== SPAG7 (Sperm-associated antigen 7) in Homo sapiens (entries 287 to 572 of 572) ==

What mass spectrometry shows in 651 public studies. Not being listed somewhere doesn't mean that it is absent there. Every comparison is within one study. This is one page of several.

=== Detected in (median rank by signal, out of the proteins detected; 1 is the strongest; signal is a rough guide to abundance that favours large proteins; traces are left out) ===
A1847 cells — no. 2800 of 4400 (1 study)
A549-ACE2 cells — no. 3200 of 5700 (3 studies, 2700 to 3300)
Caco-2 cells — no. 3500 of 6800 (3 studies, 3300 to 3600)
urinary bladder — no. 2900 of 4600 (1 study)
mature monocyte-derived dendritic cells (Homo sapiens with human herpesvirus 1) — no. 2600 of 3800 (1 study)
NCI-H1568 cells — no. 3600 of 7200 (1 study)
SaOS-2 cells — no. 3500 of 7000 (1 study)
Huh7 cells (Homo sapiens with Severe acute respiratory syndrome coronavirus 2) — no. 3200 of 5900 (2 studies, 2700 to 3800)
keratinocytes — no. 3000 of 4900 (1 study)
differentiated neural progenitor cells — no. 3300 of 5900 (1 study)
pluripotent stem cell-derived neurons — no. 2700 of 4100 (1 study)
RPTEC/TERT1 cells — no. 2700 of 4000 (1 study)
A549 cells (Homo sapiens with Human adenovirus C serotype 5) — no. 3200 of 5600 (1 study)
MM6 cells — no. 3300 of 5900 (1 study)
heart — no. 2800 of 4400 (1 study)
iPSC-derived astrocytes (Homo sapiens with JC polyomavirus) — no. 3700 of 7600 (1 study)
cardiac endothelial cells — no. 3900 of 8400 (1 study)
LM3 cells — no. 3100 of 5300 (1 study)
NCI-H1975 cells — no. 3800 of 7900 (1 study)
HFF-1 cells — no. 3600 of 7200 (2 studies, 3100 to 4100)
iPSC-derived neural cells — no. 3900 of 8300 (1 study)
Caco-2 cells (Homo sapiens with Severe acute respiratory syndrome coronavirus 2) — no. 3400 of 6300 (2 studies, 3200 to 3600)
THP-1 cells — no. 3400 of 6100 (9 studies, middle half 3000 to 3600)
liver sinusoidal endothelial cells — no. 3600 of 6800 (1 study)
LS180 cells — no. 4500 of 11000 (1 study)
HEL cells — no. 3200 of 5500 (1 study)
ovarian tumor — no. 3900 of 8100 (2 studies, 3800 to 4100)
NCI-H292 cells — no. 3400 of 6000 (1 study)
SUM159PT cells — no. 3500 of 6400 (3 studies, 2800 to 3800)
A549-ACE2 cells (Homo sapiens with Severe acute respiratory syndrome coronavirus 2) — no. 3300 of 5700 (3 studies, 2900 to 3500)
OVCAR-8 cells — no. 3400 of 6000 (1 study)
SK-N-BE(2) cells (Homo sapiens with Human alphaherpesvirus 3) — no. 3300 of 5600 (1 study)
MCF7 and T47D cells — no. 3800 of 7400 (1 study)
liver endothelial cells — no. 4100 of 8400 (1 study)
cancer-associated fibroblasts — no. 3600 of 6700 (2 studies, 2900 to 4400)
A431 cells — no. 4000 of 7900 (1 study)
ARPE-19 cells — no. 4100 of 8300 (1 study)
dental pulp stem cells — no. 2900 of 4400 (1 study)
PNT1A cells — no. 3200 of 5300 (1 study)
KG-1a cells — no. 3500 of 6000 (1 study)
left atrium — no. 3300 of 5300 (1 study)
THP-1 macrophages — no. 3300 of 5500 (3 studies, 3200 to 4500)
foreskin fibroblasts — no. 3800 of 7200 (1 study)
MEG-01 cells — no. 3800 of 7300 (2 studies, 3200 to 4500)
DKFZ-BT40 cells — no. 3400 of 5600 (1 study)
HPAC cells — no. 3500 of 6100 (1 study)
SK-MEL-28 cells — no. 4700 of 11000 (1 study)
ES-2 cells — no. 3100 of 4800 (1 study)
jejunal enterocytes — no. 3500 of 6200 (1 study)
PL-21 cells — no. 3400 of 5700 (1 study)
ME-1 cells — no. 3400 of 5800 (1 study)
Calu-3 cells (Homo sapiens with Severe acute respiratory syndrome coronavirus 2) — no. 3900 of 7400 (3 studies, 3800 to 4100)
colon — no. 3100 of 4800 (1 study)
medulloblastoma — no. 3900 of 7200 (1 study)
T-REx-293 cells — no. 3800 of 7100 (2 studies, 3600 to 4100)
dermal lymphatic endothelial cells — no. 3100 of 4600 (1 study)
myocardium — no. 3500 of 6000 (1 study)
intestinal organoid monolayers (Homo sapiens with microbial community) — no. 3600 of 6300 (1 study)
PLB-985 cells — no. 3500 of 5900 (1 study)
blood outgrowth endothelial cells — no. 4200 of 8300 (1 study)
Ewing sarcoma xenograft tumors (Homo sapiens with Mus musculus) — no. 3400 of 5600 (1 study)
BT-20 cells — no. 4100 of 8100 (1 study)
ML-2 cells — no. 3500 of 5800 (1 study)
CD4+ T cells — no. 4100 of 7700 (2 studies, 2800 to 5400)
iPSC-derived endothelial cells — no. 3800 of 6700 (1 study)
lung adenocarcinoma cells — no. 3900 of 7100 (2 studies, 2600 to 5200)
OV231 cells — no. 3900 of 7200 (1 study)
NB4 cells — no. 3600 of 6000 (1 study)
pericytes (Homo sapiens with Severe acute respiratory syndrome coronavirus 2) — no. 3700 of 6500 (1 study)
HFF-1 cells (Homo sapiens with Human betaherpesvirus 5) — no. 3300 of 5100 (1 study)
kidney tubular epithelial cells — no. 4500 of 9200 (1 study)
liver — no. 4000 of 7500 (2 studies, 3800 to 4300)
neutrophils — no. 3300 of 5000 (1 study)
transplanted colon organoids — no. 3200 of 4700 (1 study)
AsPC-1 cells — no. 3400 of 5300 (2 studies, 2600 to 4200)
MOLT-4 cells — no. 3700 of 6100 (1 study)
Calu-3 cells — no. 4100 of 7400 (2 studies, 4000 to 4200)
pericytes (Homo sapiens with Human immunodeficiency virus 1 with Severe acute respiratory syndrome coronavirus 2) — no. 3800 of 6500 (1 study)
testis — no. 3600 of 5700 (1 study)
A673 cells — no. 3700 of 5900 (2 studies, 3500 to 3900)
RCC4 cells — no. 3800 of 6300 (1 study)
HMy2.C1R cells — no. 4200 of 7700 (1 study)
DKFZ-BT66 cells — no. 3600 of 5700 (1 study)
iPSC-derived astrocytes — no. 4000 of 6900 (2 studies, 3500 to 4500)
exocrine pancreas — no. 3700 of 5800 (2 studies, 2800 to 4500)
JeKo-1 cells — no. 3600 of 5500 (1 study)
tumor pericytes — no. 3600 of 5600 (1 study)
colorectal cancer organoids — no. 3800 of 6300 (2 studies, 3500 to 4200)
THP-1 cells (Homo sapiens with Semliki Forest virus) — no. 3400 of 4900 (1 study)
jejunal mucosa — no. 3900 of 6400 (1 study)
OPM-2 cells — no. 4400 of 8100 (1 study)
OECM-1 cells — no. 4000 of 6700 (1 study)
H441 cells — no. 4300 of 7700 (2 studies, 4100 to 4500)
ovarian clear cell carcinoma cells — no. 3800 of 6100 (1 study)
BJ-5ta cells — no. 3900 of 6400 (1 study)
KURAMOCHI cells — no. 3500 of 5100 (1 study)
intestinal epithelial cell monolayers — no. 3600 of 5500 (1 study)
CD34+ hematopoietic stem/progenitor cells — no. 4100 of 7000 (1 study)
NCI-H660 cells — no. 4800 of 9500 (1 study)
COR-L24 cells — no. 4500 of 8500 (1 study)
tonsil — no. 3500 of 5000 (1 study)
U-87 MG cells — no. 4400 of 7900 (2 studies, 3700 to 5000)
PC-3 cells — no. 4300 of 7500 (4 studies, 3800 to 5200)
HT-29 cells — no. 4500 of 8300 (4 studies, 2600 to 4700)
hepatocytes — no. 3600 of 5200 (1 study)
MDA-MB-468 cells — no. 4600 of 8800 (2 studies, 4300 to 5000)
HFFF-TERT fibroblasts (Homo sapiens with Human betaherpesvirus 5) — no. 4200 of 7000 (2 studies, 4100 to 4200)
Ewing sarcoma cells — no. 4300 of 7300 (1 study)
LNCaP cells — no. 4100 of 6600 (3 studies, 3800 to 5000)
1321N1 cells — no. 5200 of 11000 (1 study)
osteosarcoma cells — no. 4300 of 7100 (1 study)
KG-1 cells — no. 4000 of 6000 (1 study)
anterior lens capsule — no. 3800 of 5500 (1 study)
BT-549 cells — no. 4300 of 7000 (3 studies, 1600 to 4500)
Huh7 cells (Homo sapiens with MERS coronavirus) — no. 4300 of 6900 (1 study)
iPSC-derived neurons — no. 4300 of 6900 (5 studies, 1100 to 5100)
cortical organoids — no. 4000 of 6100 (1 study)
SKM-1 cells — no. 4000 of 6000 (1 study)
giant cell tumor of bone cells — no. 4400 of 7000 (1 study)
LNCaP AI cells — no. 4300 of 6700 (1 study)
breast — no. 4500 of 7300 (1 study)
bone marrow mesenchymal stem cells — no. 4400 of 7100 (1 study)
LM2 cells — no. 4500 of 7400 (1 study)
2-cell embryo — no. 4200 of 6100 (1 study)
gastric cancer cell lines — no. 4700 of 7500 (1 study)
SU.86.86 cells — no. 4800 of 7900 (1 study)
osteoblasts — no. 4600 of 7100 (1 study)
skin tumor — no. 4400 of 6500 (1 study)
PSN1 cells — no. 5200 of 8900 (1 study)
prefrontal cortex — no. 5100 of 8500 (1 study)
pericytes — no. 4500 of 6500 (1 study)
colorectal tumor — no. 5600 of 10000 (1 study)
THP-1 macrophages (Homo sapiens with Vaccinia virus) — no. 5000 of 7200 (1 study)
LS1034 cells — no. 5300 of 7900 (1 study)
KYSE-270 cells — no. 5600 of 8300 (1 study)
SW1463 cells — no. 5800 of 8600 (1 study)

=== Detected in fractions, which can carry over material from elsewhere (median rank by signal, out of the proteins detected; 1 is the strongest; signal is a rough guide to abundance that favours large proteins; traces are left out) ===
naive pluripotent stem cells, chromatin — no. 940 of 5600 (1 study)
IMR-90 cells, soluble fraction — no. 1900 of 7100 (1 study)

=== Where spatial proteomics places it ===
cytosol (UniProt gives nucleus) — HEK293 cells, SGBS adipocytes, SGBS preadipocytes, iNeurons, A549 cells

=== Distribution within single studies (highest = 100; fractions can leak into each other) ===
haematopoietic and lymphoid cancer cell lines 100, stomach cancer cell lines 38, large intestine cancer cell lines 37, soft tissue cancer cell lines 36, down to central nervous system cancer cell lines 20
MCF7 cells 100, HCC1569 cells 77, LCC2 cells 77, HCC1954 cells 68, down to HCC70 cells 45
embryoid bodies 100, induced pluripotent stem cells 91, foreskin fibroblasts 55
induced pluripotent stem cells 100, RKO cells 53, HT-29 cells 39
SIG-M5 cells 100, RS4;11 cells 82, SET-2 cells 80, SD-1 cells 65, down to HL-60 cells 19
SH-4 cells 100, A375 cells 78, SK-MEL-1 cells 68, RPMI-7951 cells 62, down to G-361 cells 38
TT cells 100, COR-L24 cells 60, SU.86.86 cells 45, KYSE-270 cells 23
Huh7 cells 100, HuH-6 cells 82, HLF cells 75, Hep3B cells 70, down to SNU-182 cells 44
PANC-1 cells 100, MIA PaCa-2 cells 64, SW1990 cells 60, HPAC cells 39, down to Panc 10.05 cells 21
Huh7 cells 100, PH5CM-LTb1 cells 92, PH5CH-LTm cells 85, Huh-6 cells 82, down to SNU-182 cells 44
NCI-H23 cells culture medium 100, NCI-H1975 cells culture medium 40, NCI-H1437 cells culture medium 19
A2780 cells 100, IGROV1 cells 47, ES-2 cells 45, KURAMOCHI cells 35, down to OVSAHO cells 15
NOMO-1 cells 100, MOLM-16 cells 78, K562 cells 33

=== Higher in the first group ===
human Calu-3 cells | SARS-CoV-2 infection (24 h) vs mock | 1.3x (n=3)
cultured human cells (FamC set) | Torin vs DMSO | 1.3x (n=4)
immature hepatocytes (day 16 of differentiation) derived from human embryonic stem cells | HNF4A DNA-binding domain deletion vs wild type, at day 16 | 1.7x (n=4)
human HFF-1 foreskin fibroblasts | HCMV infection (48 h) vs mock, in ZAP knockout cells | 2.1x (n=4)
human HT-1080 fibrosarcoma cells | miR-940 overexpression vs control pre-miR transfection | 1.5x (n=4)
human induced pluripotent stem cells 201B7 vs human dermal fibroblasts HDF1388 in culture | iPSC 201B7 vs parental dermal fibroblasts | 2.7x (n=3)
human K029A melanoma cells | chronic BRAF-inhibitor resistant vs parental, both DMSO-treated | 2.1x (n=3)
human MCF7 breast cancer cells | STARD7 shRNA knockdown vs control shRNA | 1.8x (n=3)
human PaTu-8902 pancreatic cancer cells | 5 uM brequinar (7 days) vs DMSO | 2.4x (n=3)
human RD-ES Ewing sarcoma cells with doxycycline-inducible EWSR1-FLI1 shRNA | doxycycline-induced EWSR1-FLI1 knockdown vs untreated | 1.6x (n=3)
human induced pluripotent stem cell-derived retinal pigment epithelium monolayers | 48 h after enzymatic dissociation vs undissociated monolayer | 1.5x (n=3)

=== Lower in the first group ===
human 1BR3-hTERT immortalized fibroblasts | 6 Gy irradiation (48 h) vs untreated, in PBRM1 knockout cells | 2x (n=2)
human A1847 ovarian cancer cells | thalidomide-degrader-resistant vs parental | 1.6x (n=4)
human A375 melanoma cells | riboflavin-deficient vs 1 µM riboflavin medium, 144 h | 1.5x (n=5)
brain organoids derived from human induced pluripotent stem cells | novel reassortant OROV infection vs mock | 1.6x (n=3)
human cerebral organoids derived from stem cells | day 120 vs day 0 of differentiation | 1.7x (n=4)
10-week cortical organoids differentiated from human induced pluripotent stem cells vs human induced pluripotent stem cells (UCLiOO017-A-1 line) | cortical organoids (IDMA medium) vs undifferentiated iPSCs | 4.9x (n=3)
cultured human cells | Toxoplasma gondii infection vs uninfected | quantified only in uninfected (n=6)
cultured human cells | covalent PIN1 inhibitor CL41 vs DMSO | 1.6x (n=2)
cultured human cells | covalent PIN1 inhibitor CL71 vs DMSO | 1.6x (n=2)
human neural stem cells differentiated in culture for 14 days vs human neural stem cells in culture | 14 days of differentiation (PBS) vs undifferentiated | 1.9x (n=3)
human DLD-1 colorectal cancer cells | WEHI-092 (10 µM, 6 h) vs DMSO | 1.5x (n=5)
human DLD-1 colorectal adenocarcinoma cells | WEHI-092 (6 h) vs DMSO | 1.5x (n=5)
FACS-sorted erythroid cells from in vitro differentiation of human CD34+ hematopoietic stem and progenitor cells | orthochromatic stage vs polychromatophilic stage | 1.6x (n=4)
laser-microdissected epithelial cells from human fallopian tube lesions and high-grade serous carcinoma | invasive carcinoma vs FOXJ1-negative epithelium | 1.5x (n=6)
human HEK293 wild-type cells | hypoxia (1% O2, 1 week) vs normoxia (21% O2) | 1.6x (n=3)
human HEK293T cells | MG132 vs DMSO in cysteine-free medium | 1.5x (n=4)
human HFFF-TERT telomerase-immortalised foreskin fibroblasts | MVA infection with cytosine arabinoside (18 h) vs mock-infected | 1.4x (n=2)
immortalized human gingival keratinocyte HGEK-16 cells | HK83 Δhcp vs wild-type HK83, both with A. actinomycetemcomitans JP2 | 1.9x (n=6)
human HMC3 microglial cells | narciclasine (24 h) vs DMSO | 2.2x (n=3)
human HMC3 microglial cells | Torin2 (24 h) vs DMSO | 2.3x (n=3)
human HT-1080 cells | PSTK knockout vs wild type | 1.7x (n=5)
human Huh7 hepatoma cells | MERS-CoV infection (24 h) vs mock | 1.4x (n=3)
human Huh7.5 hepatoma cells transduced with lentivirus | Zika virus infection vs mock, in empty-vector control cells | 2.4x (n=4)
human imBMEP-A immortalized bone marrow erythroid progenitor cells | day 7 vs day 0 of differentiation | 5.3x (n=8)
NP-40-soluble fraction of human IMR90 lung fibroblasts | replicative senescent vs proliferative, both ATP-supplemented | 1.6x (n=4)
human hiPSC-derived Ngn2-induced neurons vs human hiPSCs | Ngn2-induced neurons (18 days) vs hiPSCs | 5.4x (n=2)
H9 human embryonic stem cells differentiating into induced neurons by NGN2 induction | day 4 vs day 0 of neuronal differentiation | 1.5x (n=2)
H9 human embryonic stem cells differentiating into induced neurons by NGN2 induction | day 6 vs day 0 of neuronal differentiation | 1.8x (n=2)
H9 human embryonic stem cells differentiating into induced neurons by NGN2 induction | day 8 vs day 0 of neuronal differentiation | 1.9x (n=2)
H9 human embryonic stem cells differentiating into induced neurons by NGN2 induction | day 10 vs day 0 of neuronal differentiation | 1.8x (n=2); this study has 2 more such comparisons
human iPSC-derived cells carrying doxycycline-inducible NGN2, cultured feeder-free | day 7 of neuronal induction vs undifferentiated iPSCs | 2.6x (n=3)
human iPSC-derived cells carrying doxycycline-inducible NGN2, cultured feeder-free | day 14 of neuronal induction vs undifferentiated iPSCs | 3x (n=3)
human induced pluripotent stem cells differentiated into keratinocytes in culture | day 17 of differentiation vs day 0 | 1.8x (n=5)
human KOLF2.1J iPSCs differentiated into neurons in culture | day 7 of neuronal differentiation vs undifferentiated iPSCs | 3.1x (n=5)
human KOLF2.1J iPSCs differentiated into neurons in culture | day 10 of neuronal differentiation vs undifferentiated iPSCs | 2.6x (n=5)
human KOLF2.1J iPSCs differentiated into neurons in culture | day 14 of neuronal differentiation vs undifferentiated iPSCs | 4.2x (n=5)
human KOLF2.1J iPSCs differentiated into neurons in culture | day 21 of neuronal differentiation vs undifferentiated iPSCs | 3.9x (n=5)
human KOLF2.1J iPSCs differentiated into neurons in culture | day 28 of neuronal differentiation vs undifferentiated iPSCs | 5.1x (n=5)
human NGN3-inducible iPSC-derived neurons (NGN3m line) differentiated in culture | day 5 vs day 0 of doxycycline-induced NGN3 differentiation | 3.8x (n=3)
human NGN3-inducible iPSC-derived neurons (NGN3m line) differentiated in culture | day 5 vs day 3 of doxycycline-induced NGN3 differentiation | 2.4x (n=3)
human iPSC-derived (KOLF2.1J) neurons differentiated for 21 days | HSV-1 (MOI 0.1, 5 days) vs mock infection | quantified only in mock 5 d (n=3)
human iPSC-derived (KOLF2.1J) neurons differentiated for 21 days | HSV-1 (MOI 1, 5 days) vs mock infection | quantified only in mock 5 d (n=3)
human Ff-I01 iPSCs differentiated into hepatocyte-like cells in 2D culture | day 4 of differentiation vs day 0 iPSCs | 1.5x (n=2)
human Ff-I01 iPSCs differentiated into hepatocyte-like cells in 2D culture | day 7 of differentiation vs day 0 iPSCs | 1.8x (n=3)
human Ff-I01 iPSCs differentiated into hepatocyte-like cells in 2D culture | day 9 of differentiation vs day 0 iPSCs | 2.1x (n=3)
human Ff-I01 iPSCs differentiated into hepatocyte-like cells in 2D culture | day 11 of differentiation vs day 0 iPSCs | 2.3x (n=3); this study has 3 more such comparisons
human K562 cells stably transduced with a lentiviral vector | LIN28A overexpression vs empty vector | 1.3x (n=3)
monocyte-derived myeloid cells from healthy human blood donors vs monocytes from healthy human blood donors | M2 macrophages vs monocytes | 3.1x (n=3)
human MCF-7 breast cancer cells FACS-sorted from 3D spheroids | co-culture with neural progenitor cells vs spheroids alone | 1.8x (n=4)
human MCF7 breast cancer cells | long-term estrogen-deprived (LTED) vs parental, both serum-starved and unstimulated | 1.6x (n=3)
human MCF7 breast cancer cells | long-term estrogen-deprived (LTED) cells in their own estrogen-free medium vs parental cells in normal medium | 1.5x (n=3)
human MCF7 breast cancer cells | long-term estrogen deprivation vs parental regular medium | 1.8x (n=3)
human MDA-MB-231 breast cancer cells | palbociclib (7 days) vs DMSO, in serum-containing medium | 2.2x (n=2)
human MDA-MB-231 breast cancer cells | palbociclib (7 days) vs DMSO, serum-free medium for the last 24 h | 2x (n=3)
human MDA-MB-231 breast cancer cells | WEHI-092 (10 µM, 24 h) vs DMSO | 1.6x (n=5)
human MDA-MB-231 breast cancer cells | WEHI-092 (10 µM, 24 h) vs DMSO | 1.6x (n=4)
human MDA-MB-231 breast cancer cells | WEHI-092 (24 h) vs DMSO | 1.6x (n=5)
human MM1.S multiple myeloma cells | dexamethasone plus spironolactone 10 µM vs solvent control | 1.8x (n=4)
human MOLM-14 acute myeloid leukemia cells | 100 nM crenolanib vs DMSO control | 1.9x (n=3)
human MOLM-14 acute myeloid leukemia cells | crenolanib plus HPI-1 combination vs DMSO control | 1.4x (n=3)
human NB1 neuroblastoma cells | ALKAL2 with lorlatinib vs ALKAL2 alone, 24 h | 1.3x (n=2)
3D neural stem cell spheroids derived from human SBAD2 iPSCs by neural induction vs human SBAD2 induced pluripotent stem cells | day 21 neural stem cells vs day 0 iPSCs | 1.5x (n=5)
human PC3 prostate cancer cells vs human RWPE-1 benign prostate epithelial cells | PC3 prostate cancer cells vs benign RWPE-1 cells, both in MEM | 1.6x (n=3)
human ReNcell neural stem cells differentiated into neurons | day 3 vs day 0 of neuronal induction, 2D culture | 2x (n=2)
human ReNcell neural stem cells differentiated into neurons | day 8 vs day 0 of neuronal induction, 2D culture | 2.5x (n=2)
human ReNcell neural stem cells differentiated into neurons | day 18 vs day 0 of neuronal induction, 2D culture | 2.5x (n=2)
human ReNcell neural stem cells differentiated into neurons | day 3 vs day 0 of neuronal induction, 3D culture | 2.2x (n=2); this study has 2 more such comparisons
human RPE1 cells arrested in G1 with palbociclib | palbociclib 6 days vs 2 days | 1.4x (n=3)
human RPE1 cells arrested in G1 with palbociclib | palbociclib alone (enlarged) vs palbociclib plus Torin1 for 6 days | 1.5x (n=3)
human RPE1 cells arrested in G1 with palbociclib | enlarged cells vs contact-inhibited cells, both in palbociclib for 6 days | 1.3x (n=3)
in vitro differentiated human SGBS adipocytes | 10 µM TBBPA vs DMSO (8 days) | 1.5x (n=4)
human SH-SY5Y neuroblastoma cells | retinoic acid in 10% FBS for 6 days vs undifferentiated | 2x (n=3)
human SH-SY5Y neuroblastoma cells | retinoic acid then retinoic acid plus TPA in 10% FBS for 6 days vs undifferentiated | 1.6x (n=3)
human SH-SY5Y neuroblastoma cells | differentiation for 10 days vs undifferentiated, wild type | 1.6x (n=3)
human SNU-C5 colorectal cancer cells | EPEC-1 infection (2 h) vs uninfected | 1.3x (n=2)
human SNU-C5 colorectal cancer cells | EPEC-1 TirAA infection (2 h) vs uninfected | 1.3x (n=2)
intact dorsal forebrain-enriched telencephalic organoids grown from human H9 embryonic stem cells | day 60 vs day 40 | 1.4x (n=3)
intact dorsal forebrain-enriched telencephalic organoids grown from human H9 embryonic stem cells | day 90 vs day 60 | 1.3x (n=3)
human THP-1 cells | Semliki Forest virus infection vs mock | 2x (n=4)
PMA-differentiated human THP-1 macrophages | MVA infection (12 h) vs mock-infected (12 h) | 1.4x (n=2)
PMA-differentiated human THP-1 macrophages | MVA infection with cytosine arabinoside (12 h) vs mock-infected (12 h) | 1.3x (n=2)
PMA-differentiated human THP-1 macrophages vs human THP-1 cells | PMA-differentiated M0 macrophages vs undifferentiated THP-1 monocytes | 1.6x (n=3)
human VL-17A cells (HepG2 derivative overexpressing alcohol dehydrogenase and CYP2E1) | 100 mM ethanol for 48 h vs untreated | 1.8x (n=5)

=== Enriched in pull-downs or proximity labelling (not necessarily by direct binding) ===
BioID streptavidin pull-downs of BirA*-ARGLU1 from human Flp-In T-REx 293 cells vs streptavidin pull-downs of BirA* control from human Flp-In T-REx 293 cells | BirA*-ARGLU1 pull-down vs BirA* alone, both vehicle-treated | quantified only in ARGLU1 vehicle (n=2)
BioID proximity-labeling pull-downs from human Flp-In T-REx 293 cells | BirA-ADAR1 p110 vs BirA-GFP, both poly(I:C) treated | quantified only in p110 poly(I:C) (n=3)

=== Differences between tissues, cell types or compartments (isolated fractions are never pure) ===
Homo sapiens CD4+ T cells | nucleus vs cytosol, resting cells | 4.2x lower (n=3)
Homo sapiens CD4+ T cells | membrane/organelle fraction vs cytosol, resting cells | 2.5x lower (n=3)
Homo sapiens | fibroblasts vs iPSCs | 1.6x lower (n=3)
Homo sapiens | foreskin fibroblasts vs H9 embryonic stem cells | 1.7x lower (n=3)
Homo sapiens | HT-29 cells vs iPSCs | 2.5x lower (n=3)
Homo sapiens | hiPS cells vs HEK293 cells, both carrying inducible KRAB-dCas9 | 2.5x higher (n=3)
sorted cells of the IDH1-mutant astrocytoma-derived line LGG275 after growth factor withdrawal | CD44-negative GLAST-negative oligodendrocyte-like cells vs CD44-positive GLAST-positive astrocyte-like cells | 1.8x higher (n=3)
Homo sapiens | liver sinusoidal endothelial cells vs hepatocytes | 6.9x higher (n=3)
human neural stem cells | nucleus vs cytosol | 2x lower (n=4)
Homo sapiens | hSYN1::dTomato+ neurons vs SOX2::EGFP+ progenitors at day 60 | 1.3x lower (n=3)
Homo sapiens | PC3 vs 22RV1 cells, both vehicle controls in full medium | 4.8x lower (n=2)
Homo sapiens | RKO cells vs iPSCs | 1.9x lower (n=3)

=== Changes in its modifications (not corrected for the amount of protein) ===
K173 acetylation (O75391): human HAP1 cells | MS-275 (3 µM, 24 h) vs untreated | 1.4x lower (n=3)
K173 acetylation (O75391): human HAP1 cells | HDAC3 knockout with catalytically inactive HDAC3 vs wild type | 1.6x lower (n=3)
S114 phosphorylation (O75391): human PANC-1 pancreatic carcinoma cells | vvDD-IL2 vaccinia virus infection vs mock | 1.6x lower (n=4)
S114 phosphorylation (O75391): human RPE1 epithelial cells | DYRK1B-SFB overexpression (doxycycline, 36 h) vs DYRK1B control line | 1.3x higher (n=2)
S114 phosphorylation (O75391): human pluripotent stem cells differentiating into cerebral organoids | 8 days vs 0 min of differentiation | 1.5x lower (n=4)
S158 phosphorylation (O75391): human BL-2 Burkitt lymphoma cells | 30 min anti-IgM stimulation vs unstimulated, both with DMSO solvent | 1.3x higher (n=2)
S158 phosphorylation (O75391): human cardiac myocytes (HCM) in culture | 10% serum (10 min) vs untreated | 3.1x higher (n=4)
S158 phosphorylation (O75391): human MIA PaCa-2 pancreatic cancer cells | MRTX1257 (24 h) vs DMSO | 1.6x lower (n=4)
S158 phosphorylation (O75391): human RPE-1 retinal pigment epithelial cells | DYRK1A(WT)-SFB overexpression vs parental | 3.5x lower (n=4)
S158 phosphorylation (O75391): human RPE-1 retinal pigment epithelial cells | kinase-dead DYRK1A(K188R)-SFB vs wild-type DYRK1A-SFB overexpression | 4.1x higher (n=4)
S158 phosphorylation (O75391): human pluripotent stem cells differentiating into cerebral organoids | 8 days vs 0 min of differentiation | 1.4x lower (n=4)
S202 phosphorylation (O75391): human BL-2 Burkitt lymphoma cells | 30 min anti-IgM stimulation vs unstimulated, both with DMSO solvent | 3.2x higher (n=2)
S202 phosphorylation (O75391): human BT-474 cells | 10% serum (10 min) vs untreated | 12x higher (n=4)
S202 phosphorylation (O75391): human cardiac myocytes (HCM) in culture | 10% serum (10 min) vs untreated | 7.2x higher (n=4)
S202 phosphorylation (O75391): human DLD-1 cells | 10% serum (10 min) vs untreated | 11x higher (n=4)
S202 phosphorylation (O75391): human HaCaT cells | 10% serum (10 min) vs untreated | 15x higher (n=4)
S219 phosphorylation (O75391): human BT-474 cells | 10% serum (10 min) vs untreated | 2.9x higher (n=4)
S219 phosphorylation (O75391): human cardiac myocytes (HCM) in culture | 10% serum (10 min) vs untreated | 24x higher (n=4)
S219 phosphorylation (O75391): human DLD-1 cells | 10% serum (10 min) vs untreated | 4.7x higher (n=4)
S219 phosphorylation (O75391): human OVCAR5 ovarian cancer cells | cisplatin for 24 h vs untreated, V5 control cells | 2.1x lower (n=4)
S219 phosphorylation (O75391): human OVCAR5 ovarian cancer cells | cisplatin for 24 h vs untreated, V5-CT45 cells | 1.7x lower (n=4)
S219 phosphorylation (O75391): human skin-derived mast cells cultured from skin | SCF (8 min) vs untreated | quantified only in SCF 8 min (n=3)
S219 phosphorylation (O75391): human skin-derived mast cells cultured from skin | SCF (30 min) vs untreated | quantified only in SCF 30 min (n=3)
S219 phosphorylation (O75391): human skin-derived mast cells cultured from foreskin tissue | SCF (8 min) vs untreated | quantified only in SCF 8 min (n=3)
S219 phosphorylation (O75391): human skin-derived mast cells cultured from foreskin tissue | SCF (30 min) vs untreated | quantified only in SCF 30 min (n=3)
Y189 phosphorylation (O75391): human SW620 colorectal carcinoma cells | regorafenib, selumetinib, vemurafenib and GDC-0994 combination vs vehicle | 2x lower (n=2)